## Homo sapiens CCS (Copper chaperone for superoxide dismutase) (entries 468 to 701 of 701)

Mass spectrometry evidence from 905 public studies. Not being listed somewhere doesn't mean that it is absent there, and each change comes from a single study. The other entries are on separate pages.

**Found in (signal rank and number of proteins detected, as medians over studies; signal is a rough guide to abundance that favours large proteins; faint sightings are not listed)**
* U1 cells (Homo sapiens with Human immunodeficiency virus 1) — no. 3400 of 6400 (1 study)
* A1847 cells — no. 2800 of 4400 (1 study)
* EGI-1 cells — no. 3200 of 5800 (1 study)
* SD-1 cells — no. 3200 of 5700 (1 study)
* 293T cells — no. 3700 of 7600 (1 study)
* GP2d cells — no. 3300 of 6200 (1 study)
* SKM-1 cells — no. 3300 of 6000 (1 study)
* thoracic aorta — no. 3500 of 6800 (1 study)
* A549-hACE2 cells — no. 3500 of 6700 (1 study)
* patient-derived tumoroids — no. 3500 of 6600 (1 study)
* MDA-MB-231-LM2 cells — no. 3200 of 5600 (1 study)
* iPSC-derived retinal pigment epithelium — no. 3800 of 7600 (1 study)
* right atrial appendage — no. 2700 of 3900 (1 study)
* colon mucosa — no. 2900 of 4600 (2 studies, 2500 to 3300)
* SK-N-BE(2)-C cells — no. 3000 of 4700 (1 study)
* H4 cells — no. 3100 of 5100 (1 study)
* OVCAR-3 cells — no. 4100 of 8700 (2 studies, 3000 to 5100)
* MOLT-4 cells — no. 3400 of 6100 (1 study)
* SNU-C5 cells (Homo sapiens with Escherichia coli) — no. 4200 of 9100 (1 study)
* A375R cells — no. 3300 of 5600 (1 study)
* NB1 cells — no. 4000 of 8300 (2 studies, 3500 to 4500)
* K029A cells — no. 3600 of 6600 (1 study)
* SNU-C5 cells — no. 3900 of 8000 (1 study)
* SKOV3-IP1 cells — no. 3500 of 6300 (1 study)
* A549 cells (Homo sapiens with Simian adenovirus Y25 with Severe acute respiratory syndrome coronavirus 2) — no. 3500 of 6400 (1 study)
* OCI-AML3 cells — no. 3200 of 5200 (2 studies, 2900 to 3400)
* THP-1 macrophages (Homo sapiens with Vaccinia virus) — no. 3800 of 7200 (1 study)
* Merkel cell carcinoma xenograft tumor (Homo sapiens with Mus musculus) — no. 4600 of 11000 (1 study)
* BT-20 cells — no. 3500 of 6000 (2 studies, 2700 to 4300)
* cancer cell lines — no. 3700 of 6900 (2 studies, 3300 to 4200)
* RS4;11 cells — no. 3400 of 5800 (1 study)
* telencephalic organoids — no. 3400 of 5900 (1 study)
* NB4 cells — no. 3100 of 4900 (2 studies, 2700 to 3600)
* A549-hACE2 cells (Homo sapiens with Severe acute respiratory syndrome coronavirus 2) — no. 3700 of 6700 (1 study)
* HepAD38 cells — no. 3000 of 4400 (1 study)
* BLM cells — no. 3900 of 7700 (1 study)
* HPAC cells — no. 3500 of 6100 (1 study)
* NCI-H929 cells — no. 4100 of 8500 (1 study)
* hTERT RPE-1 cells — no. 4000 of 7800 (2 studies, 3100 to 4900)
* EOL-1 cells — no. 3400 of 5900 (1 study)
* iPSC-derived macrophages — no. 3800 of 7200 (2 studies, 3100 to 4500)
* kidney tubular epithelial cells — no. 4300 of 9200 (1 study)
* SW1463 cells — no. 4200 of 8600 (1 study)
* HPNE cells — no. 3200 of 4900 (1 study)
* HFFF-TERT fibroblasts — no. 3800 of 6900 (2 studies, 3300 to 4300)
* LS1034 cells — no. 4100 of 7900 (1 study)
* SW1990 cells — no. 3900 of 7000 (1 study)
* KM12C cells — no. 3800 of 6800 (1 study)
* SIG-M5 cells — no. 3600 of 5800 (1 study)
* iPSC-derived neurons — no. 4100 of 7600 (2 studies, 4000 to 4200)
* KG-1 cells — no. 3700 of 6000 (1 study)
* Ramos cells — no. 3900 of 6700 (2 studies, 3600 to 4100)
* HFFF-TERT fibroblasts (Homo sapiens with Vaccinia virus) — no. 3900 of 6900 (2 studies, 3500 to 4400)
* 1BR3-hTERT cells — no. 4100 of 7400 (1 study)
* Hs 578T cells — no. 3600 of 5600 (2 studies, 3500 to 3700)
* intestinal epithelial cell monolayers — no. 3500 of 5500 (1 study)
* MEG-01 cells — no. 4100 of 7300 (2 studies, 3400 to 4700)
* bone marrow mesenchymal stem cells — no. 4000 of 7100 (1 study)
* osteosarcoma cells — no. 4100 of 7100 (1 study)
* KYSE-270 cells — no. 4400 of 8300 (1 study)
* TEX cells — no. 4000 of 6800 (1 study)
* U-937 cells — no. 3800 of 6100 (4 studies, 2300 to 4500)
* iPSC-derived astrocytes — no. 4000 of 6900 (3 studies, 2400 to 4100)
* HT-1080 cells — no. 4000 of 6600 (2 studies, 2700 to 5200)
* HaCaT cells (Homo sapiens with Human alphaherpesvirus 1) — no. 3700 of 5800 (1 study)
* SU.86.86 cells — no. 4400 of 7900 (1 study)
* NCI-H292 cells — no. 3800 of 6000 (1 study)
* KM12SM cells — no. 4000 of 6700 (1 study)
* urothelial cells — no. 4300 of 7500 (1 study)
* UM-UC-3 cells — no. 3600 of 5200 (1 study)
* urothelial cells (Homo sapiens with BK polyomavirus) — no. 4300 of 7500 (1 study)
* NCI-H660 cells — no. 4900 of 9500 (1 study)
* giant cell tumor of bone cells — no. 4200 of 7000 (1 study)
* temporal cortex — no. 3700 of 5300 (1 study)
* PLB-985 cells — no. 3900 of 5900 (1 study)
* HFFF-TERT fibroblasts (Homo sapiens with human cytomegalovirus) — no. 3800 of 5800 (1 study)
* DKFZ-BT66 cells — no. 3900 of 5700 (1 study)
* bronchial epithelial cells — no. 3800 of 5500 (1 study)
* SK-MEL-28 cells — no. 5400 of 11000 (1 study)
* fibroblasts (Homo sapiens with Human betaherpesvirus 5) — no. 4300 of 6900 (1 study)
* renal proximal tubular epithelial cells (Homo sapiens with BK polyomavirus) — no. 4500 of 7500 (1 study)
* proximal tubular epithelial cells — no. 4200 of 6400 (1 study)
* renal proximal tubular epithelial cells — no. 4600 of 7500 (1 study)
* RCC4 cells — no. 4200 of 6300 (1 study)
* T-REx-293 cells — no. 4600 of 7100 (2 studies, 3000 to 6100)
* JJN-3 cells — no. 5000 of 8400 (1 study)
* AsPC-1 cells — no. 4400 of 6700 (1 study)
* iPSC-derived endothelial cells — no. 4500 of 6700 (1 study)
* NCI-H1568 cells — no. 4700 of 7200 (1 study)
* cultured breast cell line — no. 4700 of 6900 (1 study)
* PSN1 cells — no. 5500 of 8900 (1 study)
* placenta barrier model — no. 4900 of 7000 (1 study)
* mammary xenograft tumor (Homo sapiens with Mus musculus) — no. 5400 of 8100 (1 study)
* 1321N1 cells — no. 6300 of 11000 (1 study)
* cultured cancer cells — no. 5600 of 8300 (1 study)

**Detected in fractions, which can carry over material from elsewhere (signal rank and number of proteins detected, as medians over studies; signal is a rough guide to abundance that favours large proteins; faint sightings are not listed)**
* BLaER1 cells, chromatin — no. 370 of 4800 (1 study)
* blood, depleted of abundant proteins — no. 250 of 1100 (1 study)
* blood plasma, depleted of abundant proteins — no. 660 of 3000 (3 studies, 100 to 880)
* seminal plasma, extracellular vesicles — no. 670 of 2200 (1 study)
* MDA-MB-231 cells, membranes — no. 940 of 4300 (1 study)
* retina, lysis buffer extract — no. 1100 of 4400 (1 study)
* fibroblasts, cytosol — no. 1500 of 6100 (1 study)
* fibroblasts, cytosol (Homo sapiens with Murine respirovirus) — no. 1500 of 5900 (1 study)
* engineered vascular tissue, soluble extract — no. 1900 of 8100 (1 study)
* IMR-90 cells, soluble fraction — no. 1800 of 7100 (1 study)
* engineered vascular tissue, ECM-enriched extract (guanidine) — no. 2300 of 7800 (1 study)

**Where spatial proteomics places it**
* cytosol — U2OS cells, HEK293 cells, SGBS adipocytes, SGBS preadipocytes, CFBE41o- cells, A549 cells

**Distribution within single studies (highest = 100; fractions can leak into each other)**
* haematopoietic and lymphoid cancer cell lines 100, stomach cancer cell lines 67, liver cancer cell lines 63, large intestine cancer cell lines 62, down to biliary tract cancer cell lines 28
* HCC1569 cells 100, MCF7 cells 84, LCC2 cells 75, HCC1937 cells 67, down to HCC1187 cells 49
* MCF7 cells 100, T47D cells 94, HCC1419 cells 83, HCC1143 cells 74, down to CAL-51 cells 51
* HT-29 cells 100, induced pluripotent stem cells 52, RKO cells 45
* ME-1 cells 100, HEL92.1.7 cells 87, KG-1a cells 75, SET-2 cells 63, down to PL-21 cells 19
* A375 cells 100, SK-MEL-1 cells 71, G-361 cells 67, RPMI-7951 cells 53, down to SH-4 cells 43
* RPMI-8402 cells 100, COG-LL-402h cells 98, TALL-104 cells 80, MOLT-14 cells 79, down to A3 cells 24
* COR-L24 cells 100, TT cells 80, KYSE-270 cells 18, SU.86.86 cells 17
* SNU-387 cells 100, Huh7 cells 81, Hep3B cells 30, HLE cells 22, down to HepG2 cells 12
* NCI-H1975 cells 100, MCF7 cells 35, K562 cells 26, SK-MEL-147 cells 26, down to Jurkat cells 11
* Panc 10.05 cells 100, HPAC cells 37, SW1990 cells 31, PANC-1 cells 30, down to AsPC-1 cells 20
* SNU-387 cells 100, Huh7 cells 82, Hep3B cells 30, HLE cells 22, down to HepG2 cells 12
* NCI-H1975 cells culture medium 100, NCI-H1437 cells culture medium 56, NCI-H23 cells culture medium 24
* NIH:OVCAR-3 cells 100, KURAMOCHI cells 91, IGROV1 cells 72, CaOV3 cells 57, down to ES-2 cells 34
* fractions of neural stem cells: cytosol 100, whole 89, nucleus 36
* MOLM-16 cells 100, K562 cells 35, NOMO-1 cells 16

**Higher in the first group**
* human A549 lung adenocarcinoma cells | bleomycin (60 ug/mL, 72 h) vs DMSO control | 1.6-fold (n=5)
* human A673 Ewing sarcoma cells with doxycycline-inducible EWSR1-FLI1 shRNA | doxycycline-induced EWSR1-FLI1 knockdown vs untreated | 1.6-fold (n=3)
* primary human brain astrocytes cultured from healthy cortical tissue | SARS-CoV-2 infection vs mock | 1.8-fold (n=3)
* primary human brain astrocytes cultured from healthy cortical tissue | HIV-1 and SARS-CoV-2 co-infection vs mock | 2.3-fold (n=3)
* human BeWo b30 placental choriocarcinoma cells | lavender essential oil (30 ug/ml, 48 h) vs DMSO | 2.3-fold (n=4)
* human Calu-3 cells | SARS-CoV-2 infection (24 h) vs mock | 1.7-fold (n=3)
* cerebrospinal fluid from human patients | subarachnoid hemorrhage vs control | 2-fold (n=4)
* cultured human cells | covalent PIN1 inhibitor CL41 vs DMSO | 1.5-fold (n=2)
* FACS-sorted erythroid cells from in vitro differentiation of human CD34+ hematopoietic stem and progenitor cells | polychromatophilic stage vs late basophilic stage | 1.8-fold (n=4)
* FACS-sorted erythroid cells from in vitro differentiation of human CD34+ hematopoietic stem and progenitor cells | orthochromatic stage vs polychromatophilic stage | 2.4-fold (n=4)
* human HCC827 lung adenocarcinoma cells | gefitinib-resistant HCC827/GR vs parental HCC827 | 1.9-fold (n=3)
* human HL-60 acute myeloid leukemia cells | venetoclax-azacitidine resistant subline vs parental | 1.7-fold (n=4)
* human HL-60 clone 15 cells | sodium butyrate (0.5 mM, 5 days) vs undifferentiated | 1.6-fold (n=4)
* human HL-60 clone 15 cells | sodium butyrate plus IL-5 (5 days) vs undifferentiated | 1.8-fold (n=4)
* human HT29 colorectal cancer cells | PHD2 and GSTP1 double knockout vs control | 1.9-fold (n=3)
* human Huh7.5 hepatoma cells transduced with lentivirus | Zika virus infection vs mock, in empty-vector control cells | 1.9-fold (n=4)
* human Huh7.5 hepatoma cells transduced with lentivirus | dengue virus 2 infection vs mock, in empty-vector control cells | 1.7-fold (n=5)
* proliferative early-passage human IMR90 lung fibroblasts | serum starvation (0.01% FBS, 1 day) vs complete medium | 1.8-fold (n=3)
* induced hepatocytes differentiated from human iPSCs in culture vs human induced pluripotent stem cells | induced hepatocytes vs iPSCs, both control | 1.6-fold (n=5)
* H9 human embryonic stem cells differentiating into induced neurons by NGN2 induction | day 2 vs day 0 of neuronal differentiation | 1.3-fold (n=2)
* H9 human embryonic stem cells differentiating into induced neurons by NGN2 induction | day 8 vs day 0 of neuronal differentiation | 1.3-fold (n=2)
* H9 human embryonic stem cells differentiating into induced neurons by NGN2 induction | day 10 vs day 0 of neuronal differentiation | 1.3-fold (n=2)
* infrarenal abdominal aorta tissue from human adults | aneurysm tissue without thrombus vs control aorta | 1.7-fold (n=5)
* human K562 cells with SNORD127 gene inactivated | PMA vs untreated, in SNORD127-inactivated cells | 2.1-fold (n=3)
* human K562 cells with SNORD98 gene inactivated | PMA vs untreated, in SNORD98-inactivated cells | 1.7-fold (n=4)
* human K562 cells with SNORD91A gene inactivated | PMA vs untreated, in SNORD91A-inactivated cells | 2.3-fold (n=4)
* immortalized human KM155C25 skeletal muscle satellite cells | differentiation day 3 (72 h) vs proliferating myoblasts (day -1) | 1.3-fold (n=3)
* immortalized human KM155C25 skeletal muscle satellite cells | differentiation day 4 (96 h) vs proliferating myoblasts (day -1) | 1.4-fold (n=3)
* human LNCaP prostate cancer cells vs human RWPE-1 benign prostate epithelial cells | LNCaP prostate cancer cells vs benign RWPE-1 cells, both in MEM | 1.8-fold (n=3)
* human LUHMES cells differentiated towards neurons in culture | day 15 of differentiation vs day 0, wild type | 6.1-fold (n=3)
* human MDA-MB-231 triple-negative breast cancer cells | cisplatin-resistant vs cisplatin-sensitive | 2-fold (n=3)
* human MDA-MB-231 breast cancer cells vs human MCF-10A breast epithelial cells | MDA-MB-231 triple-negative breast cancer cells vs non-tumorigenic MCF-10A cells | 2.3-fold (n=9)
* WHO grade I meningioma tumour tissue from patients | formalin-fixed paraffin-embedded vs fresh frozen preservation | 1.5-fold (n=8)
* human MHH-ES-1 Ewing sarcoma cells with doxycycline-inducible EWSR1-FLI1 shRNA | doxycycline-induced EWSR1-FLI1 knockdown vs untreated | 2-fold (n=3)
* CD14+ monocytes purified from human peripheral blood and cultured 4 h in RPMI with 5% FCS | LPS (100 ng/ml, 4 h) vs unstimulated | 2.2-fold (n=5)
* human PANC-1 pancreatic cancer cells | RMC-7977 (168 h) vs DMSO | 1.6-fold (n=3)
* pancreatic cells differentiated in vitro from human embryonic stem cell line HUES8 | day 59 duct-like organoids vs day 13 pancreatic progenitors | 1.4-fold (n=3)
* human PaTu-8902 pancreatic cancer cells | 5 uM brequinar (7 days) vs DMSO | 1.3-fold (n=3)
* human PC3 prostate cancer cells vs human RWPE-1 benign prostate epithelial cells | PC3 prostate cancer cells vs benign RWPE-1 cells, both in MEM | 1.7-fold (n=3)
* human SH-SY5Y neuroblastoma cells | differentiated vs undifferentiated, wild type | 1.7-fold (n=3)
* human SH-SY5Y neuroblastoma cells | heterozygous USP7 knockout vs wild type, undifferentiated | 2.3-fold (n=3)
* human SH-SY5Y neuroblastoma cells | retinoic acid then retinoic acid plus TPA in 10% FBS for 6 days vs undifferentiated | 2.2-fold (n=3)
* human SH-SY5Y neuroblastoma cells | retinoic acid in 3% FBS for 6 days vs undifferentiated | 1.6-fold (n=3)
* human SH-SY5Y neuroblastoma cells | retinoic acid then retinoic acid plus TPA in 3% FBS for 6 days vs undifferentiated | 2.2-fold (n=3)
* full-thickness skin biopsies from leg wounds of healthy older adults | 2 days after wounding vs 1 day after wounding | 1.4-fold (n=14)
* post-mortem middle temporal lobe grey matter from human donors | early-onset Alzheimer's disease vs age-matched cognitively unimpaired younger controls | 1.6-fold (n=11)
* tissue-engineered human veins | reconditioning with whole blood vs decellularized | 4.2-fold (n=15)

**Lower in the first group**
* human A375 melanoma cells | CR-1-31-B (10 nM, 36 h) vs DMSO | 1.5-fold (n=4)
* human A549 cells | NS1 G184R vs NS1 G184 virus (dsRNA-binding mutant, F103/M106 background) | 1.5-fold (n=6)
* primary B cells isolated from human peripheral blood and cultured | EBV infection (2 days) vs uninfected | 1.9-fold (n=3)
* primary B cells isolated from human peripheral blood and cultured | EBV infection (4 days) vs uninfected | 2.8-fold (n=3)
* primary B cells isolated from human peripheral blood and cultured | EBV infection (7 days) vs uninfected | 2.7-fold (n=3)
* primary B cells isolated from human peripheral blood and cultured | EBV infection (14 days) vs uninfected | 2-fold (n=3)
* primary B cells isolated from human peripheral blood and cultured | EBV infection (28 days) vs uninfected | 1.7-fold (n=3)
* human bone marrow reticulocytes vs human circulating reticulocytes isolated from peripheral blood | bone marrow (immature) reticulocytes vs circulating reticulocytes | 2.6-fold (n=4)
* primary normal human bronchial epithelial cells (NHBE) grown in culture | DZNep vs vehicle, SARS-CoV-2 infected | 2.9-fold (n=6)
* primary chronic lymphocytic leukemia B cells from peripheral blood of patients, cultured ex vivo | 96 h after BCR stimulation vs before stimulation | 1.6-fold (n=6)
* 10-week cortical organoids differentiated from human induced pluripotent stem cells vs human induced pluripotent stem cells (UCLiOO017-A-1 line) | cortical organoids (BrainPhys medium) vs undifferentiated iPSCs | 2.1-fold (n=3)
* human HCT116 colorectal cancer cells | BRG1 knockout after 8 months vs early time point | 1.4-fold (n=2)
* human HCT116 cells | indisulam (24 h) vs DMSO | 1.5-fold (n=6)
* human HEK293T cells | chronic heat stress 39 °C for 1 day vs 37 °C, wild type | 1.6-fold (n=3)
* human HEK293T cells | MG132 vs DMSO in complete medium | 1.9-fold (n=4)
* human HEK293T cells | MG132 vs DMSO in cysteine-free medium | 2.4-fold (n=4)
* human Hep3B hepatoma cells with endogenous PNPLA3 (HiBiT-tagged) | PNPLA3-I148M vs wild-type PNPLA3 | 1.3-fold (n=8)
* human HFF-1 foreskin fibroblasts | HCMV infection (72 h) vs mock, in wild-type cells | 1.6-fold (n=4)
* human induced pluripotent stem cells 201B7 vs human dermal fibroblasts HDF1388 in culture | iPSC 201B7 vs parental dermal fibroblasts | 1.5-fold (n=3)
* human KOLF2.1J iPSCs differentiated into neurons in culture | day 7 of neuronal differentiation vs undifferentiated iPSCs | 150-fold (n=5)
* human KOLF2.1J iPSCs differentiated into neurons in culture | day 14 of neuronal differentiation vs undifferentiated iPSCs | quantified only in day 0 (n=5)
* human KOLF2.1J iPSCs differentiated into neurons in culture | day 28 of neuronal differentiation vs undifferentiated iPSCs | 7-fold (n=5)
* human Ff-I01 iPSCs differentiated into hepatocyte-like cells in 2D culture | day 11 of differentiation vs day 0 iPSCs | 1.6-fold (n=3)
* liver tissue from patients with hepatocellular carcinoma | hepatocellular carcinoma tumor vs adjacent non-tumor tissue | 1.9-fold (n=124)
* liver tissue of hepatocellular carcinoma patients | hepatocellular carcinoma tumor vs matched adjacent non-tumor tissue | 1.7-fold (n=8)
* formalin-fixed paraffin-embedded liver tissue from patients with hepatocellular carcinoma | lymphocyte-rich hepatocellular carcinoma vs adjacent normal tissue | 1.8-fold (n=13)
* immune cell-depleted cell pellets (tumor, hepatocyte and stromal cells) from liver tissue of patients with hepatocellular carcinoma | hepatocellular carcinoma tumor vs adjacent non-tumorous liver | 2.1-fold (n=29)
* human MCF-7 breast cancer cells | Melbourne Medium vs conventional DMEM, both in 2D culture | 1.6-fold (n=4)
* chromatin-enriched fraction of human H9 naive pluripotent stem cells | DNMT3L knockout vs wild type | 2-fold (n=3)
* neurons differentiated from human pluripotent stem cells | fragile X syndrome vs control | 1.6-fold (n=4)
* human ReNcell neural stem cells differentiated into neurons | day 18 vs day 0 of neuronal induction, 3D culture | 2-fold (n=2)
* human induced pluripotent stem cell-derived retinal pigment epithelium monolayers | 48 h after enzymatic dissociation vs undissociated monolayer | 1.3-fold (n=3)
* formalin-fixed paraffin-embedded testis biopsies from men with azoospermia | hypospermatogenesis vs obstructive azoospermia with normal spermatogenesis | 1.6-fold (n=9)
* formalin-fixed paraffin-embedded testis biopsies from men with azoospermia | Sertoli cell only syndrome vs obstructive azoospermia with normal spermatogenesis | 2.1-fold (n=9)
* human U251 glioblastoma cells under continuous temozolomide treatment | temozolomide for 6 days vs untreated | 2.1-fold (n=5)
* human VL-17A cells (HepG2 derivative overexpressing alcohol dehydrogenase and CYP2E1) | 100 mM ethanol for 48 h vs untreated | 1.5-fold (n=5)

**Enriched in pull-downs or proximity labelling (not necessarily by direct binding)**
* pull-downs from human HBL-1 DLBCL cells | anti-BCL7A pull-down vs IgG pull-down, cells with wild-type BCL7A | quantified only in BCL7A WT (n=2)
* antibody-guided proximity-labeling pull-downs from human HEK293T cells | anti-TOMM20 antibody vs control IgG | 4.5-fold (n=3)
* streptavidin pull-downs from human cells with doxycycline-induced NRAS Q61R expression after 14 days of senescence induction | 673A-MA probe pull-down vs DMSO no-probe control | quantified only in 673A-MA probe (n=4)

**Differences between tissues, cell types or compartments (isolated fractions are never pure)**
* archival FFPE triple-negative breast cancer tissue, laser-microdissected cellular neighborhoods | immune-enriched vs tumor-enriched cellular neighborhood | 2.7-fold higher (n=4)
* Homo sapiens CD4+ T cells | nucleus vs cytosol, resting cells | 2.7-fold lower (n=3)
* Homo sapiens CD4+ T cells | membrane/organelle fraction vs cytosol, resting cells | 2.8-fold lower (n=3)
* cortical brain tissue of healthy adult humans | isolated cerebral vessels vs bulk cortical tissue | 5.1-fold lower (n=4)
* Homo sapiens | immortalized HCMEC/D3 cells vs primary HBMVEC | 1.5-fold lower (n=3)
* Homo sapiens | HT-29 cells vs iPSCs | 1.8-fold higher (n=3)
* Homo sapiens | hiPS cells vs HEK293 cells, both carrying inducible KRAB-dCas9 | 2.5-fold higher (n=3)
* Homo sapiens | KURAMOCHI vs OVSAHO cells | 2.4-fold higher (n=6)
* Homo sapiens | KURAMOCHI vs CAOV3 cells | 1.6-fold higher (n=6)
* human neural stem cells | nucleus vs whole cell input | 2.3-fold lower (n=4)
* human neural stem cells | nucleus vs cytosol | 2.8-fold lower (n=4)
* Homo sapiens | red blood cells vs dermal interstitial fluid | quantified only in red blood cells (n=5)
* Homo sapiens | skull vs pelvis | 1.7-fold higher (n=15)
* Homo sapiens | fibroblast-like synoviocytes vs mesenchymal stromal cells | 1.8-fold higher (n=5)

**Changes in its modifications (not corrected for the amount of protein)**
* S267 phosphorylation (O14618): human cardiac myocytes (HCM) in culture | 10% serum (10 min) vs untreated | 2.9-fold lower (n=4)
* S267 phosphorylation (O14618): human primary CD8+ T cells | prostaglandin E2 vs untreated | 2.5-fold higher (n=5)
* S267 phosphorylation (O14618): human HaCaT cells | 10% serum (10 min) vs untreated | 2.3-fold higher (n=4)
* S267 phosphorylation (O14618): human hepatocellular carcinoma cells, phosphopeptide-enriched | glucagon vs vehicle | quantified only in glucagon (n=4)
* S267 phosphorylation (O14618): human liver cancer cells | PIM3 overexpression vs control | 2.5-fold higher (n=3)
* S267 phosphorylation (O14618): human ML-1 cells | 10% serum (10 min) vs untreated | 2.5-fold higher (n=4)
* S267 phosphorylation (O14618): human OVCAR5 ovarian cancer cells | cisplatin for 24 h vs untreated, V5 control cells | 3.4-fold lower (n=4)
* S267 phosphorylation (O14618): human PANC-1 pancreatic carcinoma cells | vvDD-IL2 vaccinia virus infection vs mock | 1.5-fold lower (n=4)
* S267 phosphorylation (O14618): differentiated human SGBS adipocytes at day 12 | 2 µM rosiglitazone vs solvent control | 9.9-fold higher (n=4)
* S267 phosphorylation (O14618): human SU-DHL-4 cells | additional 10% serum (10 min) vs untreated | 2.7-fold lower (n=4)
* S80 phosphorylation (O14618): human cardiac myocytes (HCM) in culture | 10% serum (10 min) vs untreated | 2.6-fold higher (n=4)